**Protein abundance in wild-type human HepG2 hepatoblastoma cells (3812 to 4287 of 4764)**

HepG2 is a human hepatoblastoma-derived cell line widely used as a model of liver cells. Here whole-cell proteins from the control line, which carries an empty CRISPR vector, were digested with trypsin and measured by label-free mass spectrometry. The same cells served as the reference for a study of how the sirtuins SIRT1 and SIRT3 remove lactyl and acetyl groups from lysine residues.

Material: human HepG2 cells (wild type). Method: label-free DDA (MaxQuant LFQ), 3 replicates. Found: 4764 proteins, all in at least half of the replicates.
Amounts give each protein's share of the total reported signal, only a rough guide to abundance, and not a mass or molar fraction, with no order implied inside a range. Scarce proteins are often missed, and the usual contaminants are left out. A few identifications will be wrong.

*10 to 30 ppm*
Gene name	Description
AACS	Acetoacetyl-CoA synthetase
AAK1	AP2-associated protein kinase 1
AAR2	Protein AAR2 homolog
ABHD12	Lysophosphatidylserine lipase ABHD12
ABHD16A	Phosphatidylserine lipase ABHD16A
ABRAXAS2	BRISC complex subunit Abraxas 2
ACAP2	Arf-GAP with coiled-coil, ANK repeat and PH domain-containing protein 2
ACYP1	Acylphosphatase-1
ADA	Adenosine deaminase
ADARB1	Double-stranded RNA-specific editase 1
ADISSP	Adipose-secreted signaling protein
ADPRS	ADP-ribosylhydrolase ARH3
AIF1L	Allograft inflammatory factor 1-like
AKAP12	A-kinase anchor protein 12
ALDH4A1	Delta-1-pyrroline-5-carboxylate dehydrogenase, mitochondrial
ALG10/ALG10B	Dol-P-Glc:Glc(2)Man(9)GlcNAc(2)-PP-Dol alpha-1,2-glucosyltransferase
ANAPC2	Anaphase-promoting complex subunit 2
ANAPC4	Anaphase-promoting complex subunit 4
ANAPC5	Anaphase-promoting complex subunit 5
ANKMY2	Ankyrin repeat and MYND domain-containing protein 2
ANKRD17	Ankyrin repeat domain-containing protein 17
ANKRD52	Serine/threonine-protein phosphatase 6 regulatory ankyrin repeat subunit C
APLP2	Amyloid beta precursor like protein 2
APOL2	Apolipoprotein L2
ARFGAP3	ADP-ribosylation factor GTPase-activating protein 3
ARHGAP18	Rho GTPase-activating protein 18
ARRDC1	Arrestin domain-containing protein 1
ATG5	Autophagy protein 5
ATG7	Ubiquitin-like modifier-activating enzyme ATG7
ATN1	Atrophin-1
ATR	Serine/threonine-protein kinase ATR
ATRN	Attractin
AURKA	Aurora kinase A
B3GAT3	Galactosylgalactosylxylosylprotein 3-beta-glucuronosyltransferase 3
BABAM1	BRISC and BRCA1-A complex member 1
BCL9L	B-cell CLL/lymphoma 9-like protein
BICD2	Protein bicaudal D homolog 2
BIRC6	Dual E2 ubiquitin-conjugating enzyme/E3 ubiquitin-protein ligase BIRC6
BTN2A1	Butyrophilin subfamily 2 member A1
BUB1B	Mitotic checkpoint serine/threonine-protein kinase BUB1 beta
CA5B	Carbonic anhydrase 5B, mitochondrial
CASP4	Caspase-4
CASP8	Caspase-8
CASP9	Caspase-9
CBLL1	E3 ubiquitin-protein ligase Hakai
CBX8	Chromobox protein homolog 8
CC2D1B	Coiled-coil and C2 domain-containing protein 1B
CCDC134	Coiled-coil domain-containing protein 134
CCDC50	Coiled-coil domain-containing protein 50
CDC40	Pre-mRNA-processing factor 17
CDC42EP1	Cdc42 effector protein 1
CDK12	Cyclin-dependent kinase 12
CDK16	Cyclin-dependent kinase 16
CDK6	Cyclin-dependent kinase 6
CDKN2AIPNL	CDKN2AIP N-terminal-like protein
CELSR1	Cadherin EGF LAG seven-pass G-type receptor 1
CENPB	Major centromere autoantigen B
CEP43	Centrosomal protein 43
CEP97	Centrosomal protein of 97 kDa
CHAC2	Glutathione-specific gamma-glutamylcyclotransferase 2
CHD1L	Chromodomain-helicase-DNA-binding protein 1-like
CHD3	Chromodomain-helicase-DNA-binding protein 3
CHD8	Chromodomain-helicase-DNA-binding protein 8
CHEK2	Serine/threonine-protein kinase Chk2
CHID1	Chitinase domain-containing protein 1
CHMP1A	Charged multivesicular body protein 1a
CHMP7	Charged multivesicular body protein 7
CKS2	Cyclin-dependent kinases regulatory subunit 2
CLASP2	CLIP-associating protein 2
CLK3	Dual specificity protein kinase CLK3
CNOT2	CCR4-NOT transcription complex subunit 2
CNPY4	Protein canopy homolog 4
COG2	Conserved oligomeric Golgi complex subunit 2
COG5	Conserved oligomeric Golgi complex subunit 5
COL12A1	Collagen alpha-1(XII) chain
COL5A1	Collagen alpha-1(V) chain
COL7A1	Collagen alpha-1(VII) chain
COQ3	Ubiquinone biosynthesis O-methyltransferase, mitochondrial
COQ5	2-methoxy-6-polyprenyl-1,4-benzoquinol methylase, mitochondrial
CRLF3	Cytokine receptor-like factor 3
CSNK1G3	Casein kinase I isoform gamma-3
CSTF2T	Cleavage stimulation factor subunit 2 tau variant
CUSTOS	Protein CUSTOS
CWC22	Pre-mRNA-splicing factor CWC22 homolog
DCAKD	Dephospho-CoA kinase domain-containing protein
DCP1A	mRNA-decapping enzyme 1A
DCTN4	Dynactin subunit 4
DDAH2	Putative hydrolase DDAH2
DDB2	DNA damage-binding protein 2
DENND4C	DENN domain-containing protein 4C
DGKA	Diacylglycerol kinase alpha
DHRS3	Short-chain dehydrogenase/reductase 3
DHX34	Probable ATP-dependent RNA helicase DHX34
DIS3L2	DIS3-like exonuclease 2
DMAP1	DNA methyltransferase 1-associated protein 1
DNAJC1	DnaJ homolog subfamily C member 1
DNPEP	Aspartyl aminopeptidase
DNTTIP1	Deoxynucleotidyltransferase terminal-interacting protein 1
DOCK5	Dedicator of cytokinesis protein 5
DOLK	Dolichol kinase
DPCD	Protein DPCD
DPH5	Diphthine methyl ester synthase
DPP7	Dipeptidyl peptidase 2
DSN1	Kinetochore-associated protein DSN1 homolog
DUS3L	tRNA-dihydrouridine(47) synthase [NAD(P)(+)]-like
DUSP23	Dual specificity protein phosphatase 23
DUSP3	Dual specificity protein phosphatase 3
DVL2	Segment polarity protein dishevelled homolog DVL-2
EARS2	Nondiscriminating glutamyl-tRNA synthetase EARS2, mitochondrial
EIF4G3	Eukaryotic translation initiation factor 4 gamma 3
EIPR1	EARP and GARP complex-interacting protein 1
ENDOG	Endonuclease G, mitochondrial
EPB41	Protein 4.1
ERBIN	Erbin
ERCC6	DNA excision repair protein ERCC-6
ERI3	ERI1 exoribonuclease 3
ESRP2	Epithelial splicing regulatory protein 2
ESRRA	Steroid hormone receptor ERR1
EXD2	Exonuclease 3'-5' domain-containing protein 2
EXOC3	Exocyst complex component 3
EXOC4	Exocyst complex component 4
EXOC7	Exocyst complex component 7
EXOC8	Exocyst complex component 8
FADD	FAS-associated death domain protein
FAIM	Fas apoptotic inhibitory molecule 1
FAM111B	Serine protease FAM111B
FAM20B	Glycosaminoglycan xylosylkinase
FAM83H	Protein FAM83H
FAM91A1	Protein FAM91A1
FANCD2	Fanconi anemia group D2 protein
FBLIM1	Filamin-binding LIM protein 1
FBLN1	Fibulin-1
FBXO2	F-box only protein 2
FERMT1	Fermitin family homolog 1
FHL1	Four and a half LIM domains protein 1
FN3KRP	Ketosamine-3-kinase
FNBP4	Formin-binding protein 4
FOCAD	Focadhesin
FSTL3	Follistatin-related protein 3
FXN	Frataxin, mitochondrial
FZD6	Frizzled-6
GATC	Glutamyl-tRNA(Gln) amidotransferase subunit C, mitochondrial
GCAT	2-amino-3-ketobutyrate coenzyme A ligase, mitochondrial
GGPS1	Geranylgeranyl pyrophosphate synthase
GINS1	DNA replication complex GINS protein PSF1
GIT1	ARF GTPase-activating protein GIT1
GK/GK3	Glycerol kinase
GNAO1	Guanine nucleotide-binding protein G(o) subunit alpha
GNAQ	Guanine nucleotide-binding protein G(q) subunit alpha
GNPDA2	Glucosamine-6-phosphate deaminase 2
GOLGA1	Golgin subfamily A member 1
GOLGA3	Golgin subfamily A member 3
GOLPH3L	Golgi phosphoprotein 3-like
GPALPP1	GPALPP motifs-containing protein 1
GPAT4	Glycerol-3-phosphate acyltransferase 4
GPR89B/GPR89A	Golgi pH regulator B
GPX4	Phospholipid hydroperoxide glutathione peroxidase GPX4
GTPBP1	GTP-binding protein 1
GUSB	Beta-glucuronidase
HAUS6	HAUS augmin-like complex subunit 6
HAUS8	HAUS augmin-like complex subunit 8
HDAC3	Histone deacetylase 3
HDDC2	5'-deoxynucleotidase HDDC2
HDHD3	Haloacid dehalogenase-like hydrolase domain-containing protein 3
HEATR5A	HEAT repeat-containing protein 5A
HERC1	Probable E3 ubiquitin-protein ligase HERC1
HERC2	E3 ubiquitin-protein ligase HERC2
HIP1	Huntingtin-interacting protein 1
HMBS	Porphobilinogen deaminase
HMGCL	Hydroxymethylglutaryl-CoA lyase, mitochondrial
HS1BP3	HCLS1-binding protein 3
HSDL1	Inactive hydroxysteroid dehydrogenase-like protein 1
HTT	Huntingtin
IFRD2	Interferon-related developmental regulator 2
IGSF8	Immunoglobulin superfamily member 8
INPPL1	Phosphatidylinositol 3,4,5-trisphosphate 5-phosphatase 2
INTS1	Integrator complex subunit 1
INTS10	Integrator complex subunit 10
INTS2	Integrator complex subunit 2
INTS9	Integrator complex subunit 9
IRGQ	Immunity-related GTPase family Q protein
IRS2	Insulin receptor substrate 2
ITCH	E3 ubiquitin-protein ligase Itchy homolog
ITPR2	Inositol 1,4,5-trisphosphate-gated calcium channel ITPR2
IVNS1ABP	Influenza virus NS1A-binding protein
JAK1	Tyrosine-protein kinase JAK1
KAT7	Histone acetyltransferase KAT7
KCTD12	BTB/POZ domain-containing protein KCTD12
KCTD3	BTB/POZ domain-containing protein KCTD3
KDM5C	Lysine-specific demethylase 5C
KIAA1143	Uncharacterized protein KIAA1143
KIF20A	Kinesin-like protein KIF20A
KIF4A	Chromosome-associated kinesin KIF4A
KNTC1	Kinetochore-associated protein 1
LAMTOR2	Ragulator complex protein LAMTOR2
LDAH	Lipid droplet-associated hydrolase
LDLRAP1	Low density lipoprotein receptor adapter protein 1
LIPA	Lysosomal acid lipase/cholesteryl ester hydrolase
LLGL2	LLGL scribble cell polarity complex component 2
LPL	Lipoprotein lipase
LRP8	Low-density lipoprotein receptor-related protein 8
LRSAM1	E3 ubiquitin-protein ligase LRSAM1
LXN	Latexin
LZTFL1	Leucine zipper transcription factor-like protein 1
MAGEA6/MAGEA3/MAGEA2	Melanoma-associated antigen 6
MANBA	Beta-mannosidase
MAP3K20	Mitogen-activated protein kinase kinase kinase 20
MAP3K7	Mitogen-activated protein kinase kinase kinase 7
MARK2	Serine/threonine-protein kinase MARK2
MAU2	MAU2 chromatid cohesion factor homolog
MCM3AP	Germinal-center associated nuclear protein
MECP2	Methyl-CpG-binding protein 2
MED1	Mediator of RNA polymerase II transcription subunit 1
MED27	Mediator of RNA polymerase II transcription subunit 27
MED8	Mediator of RNA polymerase II transcription subunit 8
MET	Hepatocyte growth factor receptor
METTL15/METTL15P1	12S rRNA N(4)-cytidine methyltransferase METTL15
METTL16	RNA N(6)-adenosine-methyltransferase METTL16
MGMT	Methylated-DNA--protein-cysteine methyltransferase
MICU1	Calcium uptake protein 1, mitochondrial
MID1IP1	Mid1-interacting protein 1
MIDEAS	Mitotic deacetylase-associated SANT domain protein
MIER1	Mesoderm induction early response protein 1
MLST8	Target of rapamycin complex subunit LST8
MMP15	Matrix metalloproteinase-15
MON2	Protein MON2 homolog
MOV10	Helicase MOV-10
MPG	DNA-3-methyladenine glycosylase
MRPL51	Large ribosomal subunit protein mL51
MRTFA	Myocardin-related transcription factor A
MSLN	Mesothelin
MTA3	Metastasis-associated protein MTA3
MTERF3	Transcription termination factor 3, mitochondrial
MTMR2	Phosphatidylinositol-3,5-bisphosphate 3-phosphatase MTMR2
MTO1	5-taurinomethyluridine-[tRNA] synthase subunit MTO1, mitochondrial
MUL1	Mitochondrial ubiquitin ligase activator of NFKB 1
MYCBP2	E3 ubiquitin-protein ligase MYCBP2
MYH10	Myosin-10
MYO1G	Unconventional myosin-Ig
MYO9B	Unconventional myosin-IXb
MZT2B/MZT2A	Mitotic-spindle organizing protein 2B
NAA35	N-alpha-acetyltransferase 35, NatC auxiliary subunit
NAGK	N-acetyl-D-glucosamine kinase
NAGLU	Alpha-N-acetylglucosaminidase
NCOA7	Nuclear receptor coactivator 7
NDUFB1	NADH dehydrogenase [ubiquinone] 1 beta subcomplex subunit 1
NECAP2	Adaptin ear-binding coat-associated protein 2
NECTIN2	Nectin-2
NEK9	Serine/threonine-protein kinase Nek9
NEU1	Sialidase-1
NEXN	Nexilin
NFIA	Nuclear factor 1 A-type
NFX1	Transcriptional repressor NF-X1
NFXL1	NF-X1-type zinc finger protein NFXL1
NGRN	Neugrin
NOL8	Nucleolar protein 8
NOMO1	BOS complex subunit NOMO1
NPEPL1	Probable aminopeptidase NPEPL1
NPR1	Atrial natriuretic peptide receptor 1
NPTX1	Neuronal pentraxin-1
NR3C1	Glucocorticoid receptor
NT5DC3	5'-nucleotidase domain-containing protein 3
NUBPL	Iron-sulfur cluster transfer protein NUBPL
NUDT19	Acyl-coenzyme A diphosphatase NUDT19
NUDT9	ADP-ribose pyrophosphatase, mitochondrial
NUP42	Nucleoporin NUP42
NXN	Nucleoredoxin
ORC1	Origin recognition complex subunit 1
OSBP2	Oxysterol-binding protein 2
OSBPL5	Oxysterol-binding protein-related protein 5
OSMR	Oncostatin-M-specific receptor subunit beta
OTULIN	Ubiquitin thioesterase otulin
OXNAD1	Oxidoreductase NAD-binding domain-containing protein 1
PALM	Paralemmin-1
PALS2	Protein PALS2
PANX1	Pannexin-1
PATL1	Protein PAT1 homolog 1
PBX1	Pre-B-cell leukemia transcription factor 1
PCM1	Pericentriolar material 1 protein
PDE4D	3',5'-cyclic-AMP phosphodiesterase 4D
PDP1	[Pyruvate dehydrogenase [acetyl-transferring]]-phosphatase 1, mitochondrial
PDPR	Pyruvate dehydrogenase phosphatase regulatory subunit, mitochondrial
PDRG1	p53 and DNA damage-regulated protein 1
PDSS2	All trans-polyprenyl-diphosphate synthase PDSS2
PEF1	Peflin
PEX1	Peroxisomal ATPase PEX1
PEX16	Peroxisomal membrane protein PEX16
PEX3	Peroxisomal biogenesis factor 3
PHACTR4	Phosphatase and actin regulator 4
PHC3	Polyhomeotic-like protein 3
PHF2	Lysine-specific demethylase PHF2
PHKA1	Phosphorylase b kinase regulatory subunit alpha, skeletal muscle isoform
PIEZO1	Piezo-type mechanosensitive ion channel component 1
PKN1	Serine/threonine-protein kinase N1
PLCD3	1-phosphatidylinositol 4,5-bisphosphate phosphodiesterase delta-3
PLEKHA2	Pleckstrin homology domain-containing family A member 2
POGLUT1	Protein O-glucosyltransferase 1
POLE	DNA polymerase epsilon catalytic subunit A
POLR3C	DNA-directed RNA polymerase III subunit RPC3
POLR3D	DNA-directed RNA polymerase III subunit RPC4
POLR3E	DNA-directed RNA polymerase III subunit RPC5
POLR3G	DNA-directed RNA polymerase III subunit RPC7
POM121	Nuclear envelope pore membrane protein POM 121
POMK	Protein O-mannose kinase
POU2F1/POU2F3/POU2F2	POU domain, class 2, transcription factor 1
PPFIA1	Liprin-alpha-1
PPM1F	Protein phosphatase 1F
PPOX	Protoporphyrinogen oxidase
PPP2R5A	Serine/threonine-protein phosphatase 2A 56 kDa regulatory subunit alpha isoform
PPP4R1	Serine/threonine-protein phosphatase 4 regulatory subunit 1
PPP4R3B	Serine/threonine-protein phosphatase 4 regulatory subunit 3B
PPWD1	Peptidylprolyl isomerase domain and WD repeat-containing protein 1
PRR11	Proline-rich protein 11
PSEN1	Presenilin-1
PTGR3	Prostaglandin reductase 3
PTPN2	Tyrosine-protein phosphatase non-receptor type 2
PTPRJ	Receptor-type tyrosine-protein phosphatase eta
PTPRS	Receptor-type tyrosine-protein phosphatase S
RAB12	Ras-related protein Rab-12
RAB24	Ras-related protein Rab-24
RAB27B	Ras-related protein Rab-27B
RABEP1	Rab GTPase-binding effector protein 1
RABEPK	Rab9 effector protein with kelch motifs
RAD18	E3 ubiquitin-protein ligase RAD18
RALGAPA1	Ral GTPase-activating protein subunit alpha-1
RAP2B	Ras-related protein Rap-2b
RAPH1	Ras-associated and pleckstrin homology domains-containing protein 1
RBM15B	Putative RNA-binding protein 15B
RBM19	Probable RNA-binding protein 19
RBM5	RNA-binding protein 5
RBM6	RNA-binding protein 6
RDH10	Retinol dehydrogenase 10
RDH14	Retinol dehydrogenase 14
REEP3	Receptor expression-enhancing protein 3
REPIN1	DNA-binding protein REPIN1
REPS1	RalBP1-associated Eps domain-containing protein 1
RFX1	MHC class II regulatory factor RFX1
RHOT1	Mitochondrial Rho GTPase 1
RICTOR	Rapamycin-insensitive companion of mTOR
RIN1	Ras and Rab interactor 1
RIOX1	Ribosomal oxygenase 1
RNF126	E3 ubiquitin-protein ligase RNF126
RNF169	E3 ubiquitin-protein ligase RNF169
RNF181	E3 ubiquitin-protein ligase RNF181
RNF214	RING finger protein 214
ROR2	Tyrosine-protein kinase transmembrane receptor ROR2
RPE	Ribulose-phosphate 3-epimerase
RPS6KB1	Ribosomal protein S6 kinase beta-1
RRAGA/RRAGB	Ras-related GTP-binding protein A
RREB1	Ras-responsive element-binding protein 1
RTN4IP1	NAD(P)H oxidoreductase RTN4IP1, mitochondrial
SAAL1	Protein SAAL1
SAC3D1	SAC3 domain-containing protein 1
SAMD4B	Protein Smaug homolog 2
SBF1	Myotubularin-related protein 5
SCAF1	Splicing factor, arginine/serine-rich 19
SCRN3	Secernin-3
SDF2	Stromal cell-derived factor 2
SECISBP2L	Selenocysteine insertion sequence-binding protein 2-like
SEPTIN8	Septin-8
SETD7	Histone-lysine N-methyltransferase SETD7
SFSWAP	Splicing factor, suppressor of white-apricot homolog
SH3KBP1	SH3 domain-containing kinase-binding protein 1
SHOC2	Leucine-rich repeat protein SHOC-2
SLC12A2	Solute carrier family 12 member 2
SLC12A4	Solute carrier family 12 member 4
SLC25A20	Mitochondrial carnitine/acylcarnitine carrier protein
SLC30A6	Zinc transporter 6
SLC35F2	Solute carrier family 35 member F2
SLC44A1	Choline transporter-like protein 1
SLU7	Pre-mRNA-splicing factor SLU7
SMC6	Structural maintenance of chromosomes protein 6
SMG8	Nonsense-mediated mRNA decay factor SMG8
SMG9	Nonsense-mediated mRNA decay factor SMG9
SMOC1	SPARC-related modular calcium-binding protein 1
SNAP29	Synaptosomal-associated protein 29
SNX8	Sorting nexin-8
SP3	Transcription factor Sp3
SPC25	Kinetochore protein Spc25
SPECC1L	Cytospin-A
SPG21	Maspardin
SSBP4/SSBP2	Single-stranded DNA-binding protein 4
STAT2	Signal transducer and activator of transcription 2
STIM1	Stromal interaction molecule 1
STK24	Serine/threonine-protein kinase 24
STK3	Serine/threonine-protein kinase 3
STK38	Serine/threonine-protein kinase 38
STK39	STE20/SPS1-related proline-alanine-rich protein kinase
STX18	Syntaxin-18
STX6	Syntaxin-6
SUGP1	SURP and G-patch domain-containing protein 1
SUMF1	Formylglycine-generating enzyme
SUZ12	Polycomb protein SUZ12
SYNPO	Synaptopodin
TAB1	TGF-beta-activated kinase 1 and MAP3K7-binding protein 1
TACC3	Transforming acidic coiled-coil-containing protein 3
TAF10	Transcription initiation factor TFIID subunit 10
TAF2	Transcription initiation factor TFIID subunit 2
TAF6	Transcription initiation factor TFIID subunit 6
TAF8	Transcription initiation factor TFIID subunit 8
TAP1	Antigen peptide transporter 1
TAP2	Antigen peptide transporter 2
TASOR	Protein TASOR
TBC1D13	TBC1 domain family member 13
TBC1D5	TBC1 domain family member 5
TBL1X/TBL1Y	F-box-like/WD repeat-containing protein TBL1X
TCF20	Transcription factor 20
TEX264	Testis-expressed protein 264
TLE5	TLE family member 5
TMEM161A	Transmembrane protein 161A
TMEM65	Transmembrane protein 65
TMEM87A	Transmembrane protein 87A
TNFAIP2	Tumor necrosis factor alpha-induced protein 2
TNFRSF10B	Tumor necrosis factor receptor superfamily member 10B
TONSL	Tonsoku-like protein
TOP3B	DNA topoisomerase 3-beta-1
TPRKB	EKC/KEOPS complex subunit TPRKB
TRIM24	Transcription intermediary factor 1-alpha
TRIM47	E3 ubiquitin-protein ligase TRIM47
TRIM56	E3 ubiquitin-protein ligase TRIM56
TRIP11	Thyroid receptor-interacting protein 11
TRMT61B	tRNA (adenine(58)-N(1))-methyltransferase, mitochondrial
TRUB1	Pseudouridylate synthase TRUB1
TRUB2	Pseudouridylate synthase TRUB2, mitochondrial
TSG101	Tumor susceptibility gene 101 protein
TTC13	Tetratricopeptide repeat protein 13
TUBGCP3	Gamma-tubulin complex component 3
TUT1	Speckle targeted PIP5K1A-regulated poly(A) polymerase
TYMP	Thymidine phosphorylase
UACA	Uveal autoantigen with coiled-coil domains and ankyrin repeats
UBASH3B	Ubiquitin-associated and SH3 domain-containing protein B
UBE2G1	Ubiquitin-conjugating enzyme E2 G1
UBE2J1	Ubiquitin-conjugating enzyme E2 J1
UBE2S	Ubiquitin-conjugating enzyme E2 S
UBE3C	Ubiquitin-protein ligase E3C
UBR7	Putative E3 ubiquitin-protein ligase UBR7
UBXN6	UBX domain-containing protein 6
UFSP2	Ufm1-specific protease 2
UPF2	Regulator of nonsense transcripts 2
USP28	Ubiquitin carboxyl-terminal hydrolase 28
VANGL1	Vang-like protein 1
VASN	Vasorin
VCPIP1	Deubiquitinating protein VCPIP1
VEZT	Vezatin
VPS11	Vacuolar protein sorting-associated protein 11 homolog
VPS13C	Intermembrane lipid transfer protein VPS13C
VPS18	Vacuolar protein sorting-associated protein 18 homolog
VPS37B	Vacuolar protein sorting-associated protein 37B
VPS39	Vam6/Vps39-like protein
VPS51	Vacuolar protein sorting-associated protein 51 homolog
VWA5A	von Willebrand factor A domain-containing protein 5A
WAC	WW domain-containing adapter protein with coiled-coil
WASH3P/WASH2P/WASH6P/…	Putative WAS protein family homolog 3
WDR41	WD repeat-containing protein 41
WDR48	WD repeat-containing protein 48
WDR70	WD repeat-containing protein 70
WDR89	WD repeat-containing protein 89
WRAP53	Telomerase Cajal body protein 1
XPR1	Solute carrier family 53 member 1
XRN1	5'-3' exoribonuclease 1
YEATS4	YEATS domain-containing protein 4
YIPF2	Protein YIPF2
YIPF3	Protein YIPF3
YJU2	Splicing factor YJU2
YTHDF1	YTH domain-containing family protein 1
YY2	Transcription factor YY2
ZC3HAV1L	Zinc finger CCCH-type antiviral protein 1-like
ZCCHC8	Zinc finger CCHC domain-containing protein 8
ZDHHC5	Palmitoyltransferase ZDHHC5
ZMAT2	Zinc finger matrin-type protein 2
ZMYM4	Zinc finger MYM-type protein 4
ZMYND8	MYND-type zinc finger-containing chromatin reader ZMYND8
ZNF143	Zinc finger protein 143
ZNF428	Zinc finger protein 428
ZNF687	Zinc finger protein 687
ZNG1A/ZNG1B/ZNG1E/…	Zinc-regulated GTPase metalloprotein activator 1A